Title: FBA7 Fructose-bisphosphate aldolase in Solanum lycopersicum [A0A3Q7HX95]

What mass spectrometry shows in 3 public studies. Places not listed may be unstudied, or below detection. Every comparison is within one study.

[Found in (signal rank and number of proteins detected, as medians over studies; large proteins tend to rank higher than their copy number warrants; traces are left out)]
stamen: rank 30 of 2100 (1 study)
leaf: rank 93 of 2100 (1 study)

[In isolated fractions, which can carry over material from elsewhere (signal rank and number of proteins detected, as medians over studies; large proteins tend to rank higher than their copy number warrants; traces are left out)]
phloem exudate: rank 28 of 1900 (1 study)